## PE P-16:0_22:4

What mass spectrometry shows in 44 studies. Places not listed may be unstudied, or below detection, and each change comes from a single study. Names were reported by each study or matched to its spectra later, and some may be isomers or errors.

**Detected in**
• blood plasma (Homo sapiens) — 5 studies
• liver (Mus musculus) — 5 studies
• brain (Mus musculus) — 3 studies
• blood plasma (Mus musculus) — 3 studies
• HEK293 cells (Homo sapiens) — 2 studies
• iPSC-derived microglia (Homo sapiens) — 2 studies
• heart (Mus musculus) — 2 studies
• ear skin (Mus musculus) — 2 studies
• 1771 cells (Canis lupus familiaris) — 1 study
• 17CM98 cells (Canis lupus familiaris) — 1 study
• Abram cells (Canis lupus familiaris) — 1 study
• Angus cells (Canis lupus familiaris) — 1 study
• Bliley cells (Canis lupus familiaris) — 1 study
• C2 cells (Canis lupus familiaris) — 1 study
• CML10C2 cells (Canis lupus familiaris) — 1 study
• CML6M cells (Canis lupus familiaris) — 1 study
• CMT12 cells (Canis lupus familiaris) — 1 study
• CMT27 cells (Canis lupus familiaris) — 1 study
• CTAC cells (Canis lupus familiaris) — 1 study
• Cindy-HSA cells (Canis lupus familiaris) — 1 study
• D17 cells (Canis lupus familiaris) — 1 study
• DH82 cells (Canis lupus familiaris) — 1 study
• Den-HSA cells (Canis lupus familiaris) — 1 study
• Gracie cells (Canis lupus familiaris) — 1 study
• HMPOS cells (Canis lupus familiaris) — 1 study
• Jones cells (Canis lupus familiaris) — 1 study
• Kinsey cells (Canis lupus familiaris) — 1 study
• McKinley cells (Canis lupus familiaris) — 1 study
• Moresco cells (Canis lupus familiaris) — 1 study
• Nike cells (Canis lupus familiaris) — 1 study
• OS24 cells (Canis lupus familiaris) — 1 study
• OSA8 cells (Canis lupus familiaris) — 1 study
• PARKS cells (Canis lupus familiaris) — 1 study
• SB cells (Canis lupus familiaris) — 1 study
• STSA-1 cells (Canis lupus familiaris) — 1 study
• Tyler1 cells (Canis lupus familiaris) — 1 study
• Tyler2 cells (Canis lupus familiaris) — 1 study
• Yamane cells (Canis lupus familiaris) — 1 study
• skeletal muscle (Danio rerio) — 1 study
• dedifferentiated liposarcoma cells (Homo sapiens) — 1 study
• subcutaneous adipose tissue (Homo sapiens) — 1 study
• visceral adipose tissue (Homo sapiens) — 1 study
• superior frontal grey matter (Homo sapiens) — 1 study
• superior frontal white matter (Homo sapiens) — 1 study
• superior parietal grey matter (Homo sapiens) — 1 study
• superior parietal white matter (Homo sapiens) — 1 study
• A375 cells (Homo sapiens) — 1 study
• umbilical cord blood plasma (Homo sapiens) — 1 study
• HCT116 spheroids (Homo sapiens) — 1 study
• aortic valve (Homo sapiens) — 1 study
• U2OS cells (Homo sapiens) — 1 study
• MCF-7 cells (Homo sapiens) — 1 study
• T-47D cells (Homo sapiens) — 1 study
• A549 cells (Homo sapiens) — 1 study
• MIA PaCa-2 cells (Homo sapiens) — 1 study
• HAP1 cells (Homo sapiens) — 1 study
• HT-1080 cells (Homo sapiens) — 1 study
• microglia (Homo sapiens) — 1 study
• C2C12 cells (Mus musculus) — 1 study
• adrenal gland (Mus musculus) — 1 study
• brown adipose tissue (Mus musculus) — 1 study
• eye (Mus musculus) — 1 study
• kidney (Mus musculus) — 1 study
• skeletal muscle (Mus musculus) — 1 study
• small intestine (Mus musculus) — 1 study
• testis (Mus musculus) — 1 study
• white adipose tissue (Mus musculus) — 1 study
• bone marrow-derived macrophages (Mus musculus) — 1 study
• embryonic fibroblasts (Mus musculus) — 1 study
• inguinal adipose tissue (Mus musculus) — 1 study
• perigonadal adipose tissue (Mus musculus) — 1 study
• heart ventricle (Mus musculus) — 1 study
• liver tumor (Mus musculus) — 1 study
• CD8+ T cells (Mus musculus) — 1 study
• mPDAC1 cells (Mus musculus) — 1 study
• pancreatic cancer cells (Mus musculus) — 1 study
• microglia (Mus musculus) — 1 study
• cortex (Mus musculus) — 1 study
• spleen (Myotis lucifugus) — 1 study
• spleen (Myotis lucifugus with Pseudogymnoascus destructans) — 1 study
• white adipose tissue (Myotis lucifugus) — 1 study

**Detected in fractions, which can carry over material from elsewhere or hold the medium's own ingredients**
• skeletal muscle, mitochondria (Homo sapiens) — 1 study
• kidney cortex, mitochondria (Rattus norvegicus) — 1 study

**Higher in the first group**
• dnPI3K transgene (homozygous) vs non-transgenic, males — atria of approximately 20-week-old male FVB/N mice — 1.5x (n=7)
• acetylated LDL preload vs untreated — bone marrow-derived macrophages from male C57BL/6J mice — 2.4x (n=4)
• TLR2 ligand (48 h) vs untreated — bone marrow-derived macrophages differentiated in culture from C57BL/6J mice — 1.5x (n=4)
• TLR7 ligand (48 h) vs untreated — bone marrow-derived macrophages differentiated in culture from C57BL/6J mice — 1.7x (n=4)
• TLR3 ligand (48 h) vs untreated, TRIF knockout — bone marrow-derived macrophages from C57BL/6J mice — 1.9x (n=4)
• TLR7 ligand (48 h) vs untreated — bone marrow-derived macrophages from C57BL/6J mice — 1.5x (n=4)
• TLR4 ligand (48 h) vs untreated, in MyD88 knockout — bone marrow-derived macrophages from C57BL/6J mice — 1.6x (n=4)
• interferon-beta vs untreated — bone marrow-derived macrophages from C57BL/6J mice, wild-type — 1.7x (n=4)
• TLR4 ligand vs untreated — bone marrow-derived macrophages from C57BL/6J mice, wild-type — 1.8x (n=4)
• dilated cardiomyopathy vs non-transgenic, both on standard chow — ventricles of 26-week-old female mice — 2.3x (n=8)
• dilated cardiomyopathy vs non-transgenic, both on standard chow — ventricles of 26-week-old male mice — 2.2x (n=7)
• giredestrant (1 nM, 7 days) vs DMSO — human MCF-7 breast cancer cells — 1.6x (n=4)
• palbociclib (200 nM, 7 days) vs DMSO — human MCF-7 breast cancer cells — 1.5x (n=4)
• giredestrant plus palbociclib (7 days) vs DMSO — human MCF-7 breast cancer cells — 2.8x (n=4)
• lipid-depleted vs lipid-replete serum, in RPMI — KrasG12D; Trp53-null mouse pancreatic ductal adenocarcinoma cells (mPDAC1) cultured in RPMI-1640 — 2.2x (n=3)
• giredestrant (1 nM, 7 days) vs DMSO — human T-47D breast cancer cells — 1.6x (n=4)
• palbociclib (200 nM, 7 days) vs DMSO — human T-47D breast cancer cells — 1.7x (n=4)
• giredestrant plus palbociclib (7 days) vs DMSO — human T-47D breast cancer cells — 2.6x (n=4)

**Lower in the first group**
• streptozotocin-induced diabetes (16 weeks) vs non-diabetic vehicle — blood plasma of adult male FVB/NJ mice — 1.5x (n=6)
• TLR4 ligand (48 h) vs no ligand, both preloaded with acetylated LDL — bone marrow-derived macrophages from male C57BL/6J mice — 2.4x (n=4)
• TLR4 ligand plus interferon-gamma vs untreated, in IFNAR knockout cells — bone marrow-derived macrophages from C57BL/6J mice, IFNAR knockout — 1.5x (n=4)
• Fads2 knockout vs wild type — brain of 8-10 week old male C57BL/6J mice — 2.5x (n=3)
• Fads2 knockout vs wild type — brown adipose tissue of 8-10 week old male C57BL/6J mice — 3x (n=3)
• Fads2 knockout vs wild type — ear skin of 8-10 week old male C57BL/6J mice — 3.2x (n=3)
• Fads2 knockout vs wild type — eye of 8-10 week old male C57BL/6J mice — 2.6x (n=3)
• Fads2 knockout vs wild type — kidney of 8-10 week old male C57BL/6J mice — 3.8x (n=3)
• Fads2 knockout vs wild type — liver of 8-10 week old male C57BL/6J mice — 4.1x (n=3)
• alpha-eleostearic acid (50 uM, 24 h) vs vehicle, in RPMI — mouse pancreatic ductal adenocarcinoma mPDAC1 cells cultured in RPMI — 1.7x (n=3)
• Fads2 knockout vs wild type — skeletal muscle of 8-10 week old male C57BL/6J mice — 2.6x (n=3)
• Fads2 knockout vs wild type — small intestine of 8-10 week old male C57BL/6J mice — 4x (n=3)
• Fads2 knockout vs wild type — testis of 8-10 week old male C57BL/6J mice — 4.3x (n=3)
• Fads2 knockout vs wild type — white adipose tissue of 8-10 week old male C57BL/6J mice — 4.1x (n=3)